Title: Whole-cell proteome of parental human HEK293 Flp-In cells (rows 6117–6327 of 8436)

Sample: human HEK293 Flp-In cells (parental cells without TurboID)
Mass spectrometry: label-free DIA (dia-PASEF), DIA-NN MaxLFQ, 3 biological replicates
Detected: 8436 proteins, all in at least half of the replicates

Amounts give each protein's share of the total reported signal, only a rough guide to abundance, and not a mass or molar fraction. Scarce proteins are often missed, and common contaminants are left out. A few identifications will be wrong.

rank	gene	protein id	description	abundance (ppm)
6117	APOBEC3F	Q8IUX4	DNA dC->dU-editing enzyme APOBEC-3F	16
6118	CCDC28B	Q9BUN5	Coiled-coil domain-containing protein 28B	16
6119	GLIPR2	Q9H4G4	Golgi-associated plant pathogenesis-related protein 1	16
6120	RAB38	P57729	Ras-related protein Rab-38	16
6121	PRPF18	Q99633	Pre-mRNA-splicing factor 18	16
6122	C9orf72	Q96LT7	Guanine nucleotide exchange factor C9orf72	16
6123	TMOD1	P28289	Tropomodulin-1	16
6124	DCAF5	Q96JK2	DDB1- and CUL4-associated factor 5	16
6125	JMJD1C	Q15652	Probable JmjC domain-containing histone demethylation protein 2C	16
6126	PODXL2	Q9NZ53	Podocalyxin-like protein 2	16
6127	BRCA1	P38398	Breast cancer type 1 susceptibility protein	16
6128	FBLN1	P23142	Fibulin-1	16
6129	TLK1	Q9UKI8	Serine/threonine-protein kinase tousled-like 1	16
6130	MTMR3	Q13615	Phosphatidylinositol-3,5-bisphosphate 3-phosphatase MTMR3	16
6131	RHBDD2	Q6NTF9	Rhomboid domain-containing protein 2	16
6132	UBN2	Q6ZU65	Ubinuclein-2	16
6133	SNTA1	Q13424	Alpha-1-syntrophin	16
6134	PKIG	Q9Y2B9	cAMP-dependent protein kinase inhibitor gamma	16
6135	NFKBIB	Q15653	NF-kappa-B inhibitor beta	16
6136	TCTN3	Q6NUS6	Tectonic-3	16
6137	PMM1	Q92871	Phosphomannomutase 1	16
6138	GPRASP2	Q96D09	G-protein coupled receptor-associated sorting protein 2	16
6139	OTUD3	Q5T2D3	OTU domain-containing protein 3	16
6140	ESRRA	P11474	Steroid hormone receptor ERR1	16
6141	FUNDC1	Q8IVP5	FUN14 domain-containing protein 1	15
6142	FAM210A	Q96ND0	Protein FAM210A	15
6143	SLC15A4	Q8N697	Solute carrier family 15 member 4	15
6144	EBF3	Q9H4W6	Transcription factor COE3	15
6145	TMEM179B	Q7Z7N9	Transmembrane protein 179B	15
6146	RIPK1	Q13546	Receptor-interacting serine/threonine-protein kinase 1	15
6147	PJA2	O43164	E3 ubiquitin-protein ligase Praja-2	15
6148	GSTCD	Q8NEC7	Glutathione S-transferase C-terminal domain-containing protein	15
6149	TRIM36	Q9NQ86	E3 ubiquitin-protein ligase TRIM36	15
6150	CYP20A1	Q6UW02	Cytochrome P450 20A1	15
6151	DOT1L	Q8TEK3	Histone-lysine N-methyltransferase, H3 lysine-79 specific	15
6152	GOLGA1	Q92805	Golgin subfamily A member 1	15
6153	UBXN8	O00124	UBX domain-containing protein 8	15
6154	NFIC	P08651	Nuclear factor 1 C-type	15
6155	FBXL6	Q8N531	F-box/LRR-repeat protein 6	15
6156	CYP4X1	Q8N118	Cytochrome P450 4X1	15
6157	TADA2B	Q86TJ2	Transcriptional adapter 2-beta	15
6158	TSR3	Q9UJK0	18S rRNA aminocarboxypropyltransferase	15
6159	THAP4	Q8WY91	Peroxynitrite isomerase THAP4	15
6160	ZBTB7A	O95365	Zinc finger and BTB domain-containing protein 7A	15
6161	COA8	Q96IL0	Cytochrome c oxidase assembly factor 8	15
6162	COLGALT2	Q8IYK4	Procollagen galactosyltransferase 2	15
6163	IGSF3	O75054	Immunoglobulin superfamily member 3	15
6164	POC1A	Q8NBT0	POC1 centriolar protein homolog A	15
6165	C15orf61	A6NNL5	Uncharacterized protein C15orf61	15
6166	SUPT7L	O94864	STAGA complex 65 subunit gamma	15
6167	GPBP1	Q86WP2	Vasculin	15
6168	SNX19	Q92543	Sorting nexin-19	15
6169	UBE2E2	Q96LR5	Ubiquitin-conjugating enzyme E2 E2	15
6170	LYSMD2	Q8IV50	LysM and putative peptidoglycan-binding domain-containing protein 2	15
6171	CDCA2	Q69YH5	Cell division cycle-associated protein 2	15
6172	HACD2	Q6Y1H2	Very-long-chain (3R)-3-hydroxyacyl-CoA dehydratase 2	15
6173	ZNF385A	Q96PM9	Zinc finger protein 385A	15
6174	TUBGCP5	Q96RT8	Gamma-tubulin complex component 5	15
6175	RBM15B	Q8NDT2	Putative RNA-binding protein 15B	15
6176	RNF8	O76064	E3 ubiquitin-protein ligase RNF8	15
6177	VPS13D	Q5THJ4	Intermembrane lipid transfer protein VPS13D	15
6178	SLC12A4	Q9UP95	Solute carrier family 12 member 4	15
6179	SH3BP4	Q9P0V3	SH3 domain-binding protein 4	15
6180	SDC1	P18827	Syndecan-1	15
6181	MAP1A	P78559	Microtubule-associated protein 1A	15
6182	ERG28	Q9UKR5	Ergosterol biosynthetic protein 28 homolog	15
6183	CASKIN2	Q8WXE0	Caskin-2	15
6184	MAST4	O15021	Microtubule-associated serine/threonine-protein kinase 4	15
6185	DTNA	Q9Y4J8	Dystrobrevin alpha	15
6186	TGS1	Q96RS0	Trimethylguanosine synthase	15
6187	CRCP	O75575	DNA-directed RNA polymerase III subunit RPC9	15
6188	SGK3	Q96BR1	Serine/threonine-protein kinase Sgk3	15
6189	TBC1D8B	Q0IIM8	TBC1 domain family member 8B	15
6190	FAM221A	A4D161	Protein FAM221A	15
6191	FGFR1OP2	Q9NVK5	FGFR1 oncogene partner 2	15
6192	YIPF2	Q9BWQ6	Protein YIPF2	15
6193	PANK2	Q9BZ23	Pantothenate kinase 2, mitochondrial	15
6194	DDHD1	Q8NEL9	Phospholipase DDHD1	15
6195	C14orf119	Q9NWQ9	Uncharacterized protein C14orf119	15
6196	ZSCAN18	Q8TBC5	Zinc finger and SCAN domain-containing protein 18	15
6197	TRIM23	P36406	E3 ubiquitin-protein ligase TRIM23	15
6198	MCRS1	Q96EZ8	Microspherule protein 1	15
6199	BCL2L2	Q92843	Bcl-2-like protein 2	15
6200	FN1	P02751	Fibronectin	15
6201	SETMAR	Q53H47	Histone-lysine N-methyltransferase SETMAR	15
6202	ACTR5	Q9H9F9	Actin-related protein 5	15
6203	ZCCHC17	Q9NP64	Zinc finger CCHC domain-containing protein 17	15
6204	ZNF483	Q8TF39	Zinc finger protein 483	15
6205	SVIP	Q8NHG7	Small VCP/p97-interacting protein	15
6206	NUDT11	Q96G61	Diphosphoinositol polyphosphate phosphohydrolase 3-beta	15
6207	ZNF217	O75362	Zinc finger protein 217	15
6208	PIK3CA	P42336	Phosphatidylinositol 4,5-bisphosphate 3-kinase catalytic subunit alpha isoform	15
6209	PXMP2	Q9NR77	Peroxisomal membrane protein 2	15
6210	TECPR2	O15040	Tectonin beta-propeller repeat-containing protein 2	15
6211	ANKRD39	Q53RE8	Ankyrin repeat domain-containing protein 39	15
6212	CPAP	Q9HC77	Centrosomal P4.1-associated protein	15
6213	FASTKD3	Q14CZ7	FAST kinase domain-containing protein 3, mitochondrial	15
6214	CCNDBP1	O95273	Cyclin-D1-binding protein 1	15
6215	CCDC77	Q9BR77	Coiled-coil domain-containing protein 77	15
6216	TACC2	O95359	Transforming acidic coiled-coil-containing protein 2	15
6217	IFT52	Q9Y366	Intraflagellar transport protein 52 homolog	15
6218	STARD4	Q96DR4	StAR-related lipid transfer protein 4	15
6219	HOXA5	P20719	Homeobox protein Hox-A5	15
6220	LCOR	Q96JN0	Ligand-dependent corepressor	15
6221	ZKSCAN8	Q15776	Zinc finger protein with KRAB and SCAN domains 8	15
6222	ARMC9	Q7Z3E5	LisH domain-containing protein ARMC9	15
6223	POP5	Q969H6	Ribonuclease P/MRP protein subunit POP5	15
6224	BBLN	Q9BUW7	Bublin coiled-coil protein	15
6225	UQCC4	Q4G0I0	Ubiquinol-cytochrome c reductase complex assembly factor 4	15
6226	FANCA	O15360	Fanconi anemia group A protein	15
6227	PITPNC1	Q9UKF7	Cytoplasmic phosphatidylinositol transfer protein 1	15
6228	TAB2	Q9NYJ8	TGF-beta-activated kinase 1 and MAP3K7-binding protein 2	15
6229	TRIM2	Q9C040	Tripartite motif-containing protein 2	15
6230	LIAS	O43766	Lipoyl synthase, mitochondrial	15
6231	SYNJ2	O15056	Synaptojanin-2	15
6232	DDX11	Q96FC9	ATP-dependent DNA helicase DDX11	15
6233	TBC1D22B	Q9NU19	TBC1 domain family member 22B	15
6234	N4BP1	O75113	NEDD4-binding protein 1	15
6235	GALNT1	Q10472	Polypeptide N-acetylgalactosaminyltransferase 1	15
6236	PLPP3	O14495	Phospholipid phosphatase 3	15
6237	FKBP14	Q9NWM8	Peptidyl-prolyl cis-trans isomerase FKBP14	15
6238	MEIS2	O14770	Homeobox protein Meis2	15
6239	CIB1	Q99828	Calcium and integrin-binding protein 1	15
6240	CDK18	Q07002	Cyclin-dependent kinase 18	15
6241	DAG1	Q14118	Dystroglycan 1	15
6242	MON1A	Q86VX9	Vacuolar fusion protein MON1 homolog A	15
6243	RAB36	O95755	Ras-related protein Rab-36	15
6244	LSM10	Q969L4	U7 snRNA-associated Sm-like protein LSm10	15
6245	DIS3L	Q8TF46	DIS3-like exonuclease 1	15
6246	PATZ1	Q9HBE1	POZ-, AT hook-, and zinc finger-containing protein 1	15
6247	FERRY3	Q9NQ89	Ferry endosomal RAB5 effector complex subunit 3	15
6248	KIZ	Q2M2Z5	Centrosomal protein kizuna	15
6249	STON1	Q9Y6Q2	Stonin-1	15
6250	EGFL7	Q9UHF1	Epidermal growth factor-like protein 7	15
6251	USP32	Q8NFA0	Ubiquitin carboxyl-terminal hydrolase 32	15
6252	ULK1	O75385	Serine/threonine-protein kinase ULK1	15
6253	MID1IP1	Q9NPA3	Mid1-interacting protein 1	15
6254	RRN3	Q9NYV6	RNA polymerase I-specific transcription initiation factor RRN3	15
6255	SLC7A11	Q9UPY5	Cystine/glutamate transporter	15
6256	AP4M1	O00189	AP-4 complex subunit mu-1	15
6257	NARF	Q9UHQ1	Nuclear prelamin A recognition factor	15
6258	SOWAHC	Q53LP3	Ankyrin repeat domain-containing protein SOWAHC	15
6259	MTERF4	Q7Z6M4	Transcription termination factor 4, mitochondrial	15
6260	CAMK1D	Q8IU85	Calcium/calmodulin-dependent protein kinase type 1D	15
6261	DAPK3	O43293	Death-associated protein kinase 3	15
6262	AIFM2	Q9BRQ8	Ferroptosis suppressor protein 1	15
6263	TAP1	Q03518	Antigen peptide transporter 1	15
6264	NKX2-4	Q9H2Z4	Homeobox protein Nkx-2.4	15
6265	MED8	Q96G25	Mediator of RNA polymerase II transcription subunit 8	15
6266	RAB3IP	Q96QF0	Rab-3A-interacting protein	15
6267	C3orf33	Q6P1S2	Protein C3orf33	15
6268	PROSER3	Q2NL68	Proline and serine-rich protein 3	15
6269	GOLT1B	Q9Y3E0	Vesicle transport protein GOT1B	15
6270	CENPS	Q8N2Z9	Centromere protein S	15
6271	TTC39A	Q5SRH9	Tetratricopeptide repeat protein 39A	15
6272	SENP2	Q9HC62	Sentrin-specific protease 2	15
6273	KIRREL1	Q96J84	Kin of IRRE-like protein 1	15
6274	PAAT	Q9H8K7	ATPase PAAT	15
6275	DECR1	Q16698	2,4-dienoyl-CoA reductase [(3E)-enoyl-CoA-producing], mitochondrial	15
6276	ZEB1	P37275	Zinc finger E-box-binding homeobox 1	15
6277	COMMD1	Q8N668	COMM domain-containing protein 1	15
6278	TTC12	Q9H892	Tetratricopeptide repeat protein 12	15
6279	ATP7B	P35670	Copper-transporting ATPase 2	15
6280	NEK1	Q96PY6	Serine/threonine-protein kinase Nek1	15
6281	RANBP17	Q9H2T7	Ran-binding protein 17	15
6282	NPRL3	Q12980	GATOR1 complex protein NPRL3	15
6283	CDK11A	Q9UQ88	Cyclin-dependent kinase 11A	15
6284	CDK5RAP2	Q96SN8	CDK5 regulatory subunit-associated protein 2	15
6285	RAI1	Q7Z5J4	Retinoic acid-induced protein 1	15
6286	CRY1	Q16526	Cryptochrome-1	15
6287	STIM2	Q9P246	Stromal interaction molecule 2	15
6288	HOXC11	O43248	Homeobox protein Hox-C11	14
6289	SGMS1	Q86VZ5	Phosphatidylcholine:ceramide cholinephosphotransferase 1	14
6290	PHC3	Q8NDX5	Polyhomeotic-like protein 3	14
6291	TBC1D7	Q9P0N9	TBC1 domain family member 7	14
6292	ALKBH3	Q96Q83	Alpha-ketoglutarate-dependent dioxygenase alkB homolog 3	14
6293	CNOT6	Q9ULM6	CCR4-NOT transcription complex subunit 6	14
6294	CEP170B	Q9Y4F5	Centrosomal protein of 170 kDa protein B	14
6295	PLEKHA3	Q9HB20	Pleckstrin homology domain-containing family A member 3	14
6296	SIX4	Q9UIU6	Homeobox protein SIX4	14
6297	NUFIP1	Q9UHK0	FMR1-interacting protein NUFIP1	14
6298	PPP1R3D	O95685	Protein phosphatase 1 regulatory subunit 3D	14
6299	ATN1	P54259	Atrophin-1	14
6300	AKAP11	Q9UKA4	A-kinase anchor protein 11	14
6301	DIRAS1	O95057	GTP-binding protein Di-Ras1	14
6302	FLCN	Q8NFG4	Folliculin	14
6303	MED13	Q9UHV7	Mediator of RNA polymerase II transcription subunit 13	14
6304	MICAL2	O94851	[F-actin]-monooxygenase MICAL2	14
6305	ABCA3	Q99758	Phospholipid-transporting ATPase ABCA3	14
6306	FAM83H	Q6ZRV2	Protein FAM83H	14
6307	PTPMT1	Q8WUK0	Phosphatidylglycerophosphatase and protein-tyrosine phosphatase 1	14
6308	GNG10	P50151	Guanine nucleotide-binding protein G(I)/G(S)/G(O) subunit gamma-10	14
6309	CIBAR1	A1XBS5	CBY1-interacting BAR domain-containing protein 1	14
6310	MELK	Q14680	Maternal embryonic leucine zipper kinase	14
6311	G6PC3	Q9BUM1	Glucose-6-phosphatase 3	14
6312	BRF1	Q92994	Transcription factor IIIB 90 kDa subunit	14
6313	SIMC1	Q8NDZ2	SUMO-interacting motif-containing protein 1	14
6314	HOXB6	P17509	Homeobox protein Hox-B6	14
6315	ZDHHC20	Q5W0Z9	Palmitoyltransferase ZDHHC20	14
6316	ZNF503	Q96F45	Zinc finger protein 503	14
6317	NME6	O75414	Nucleoside diphosphate kinase 6	14
6318	TMEM135	Q86UB9	Transmembrane protein 135	14
6319	VIPAS39	Q9H9C1	Spermatogenesis-defective protein 39 homolog	14
6320	APTX	Q7Z2E3	Aprataxin	14
6321	PDCD7	Q8N8D1	Programmed cell death protein 7	14
6322	SHQ1	Q6PI26	Protein SHQ1 homolog	14
6323	RNF167	Q9H6Y7	E3 ubiquitin-protein ligase RNF167	14
6324	TMEM245	Q9H330	Transmembrane protein 245	14
6325	SLC9A6	Q92581	Sodium/hydrogen exchanger 6	14
6326	MAF1	Q9H063	Repressor of RNA polymerase III transcription MAF1 homolog	14
6327	MRM1	Q6IN84	rRNA methyltransferase 1, mitochondrial	14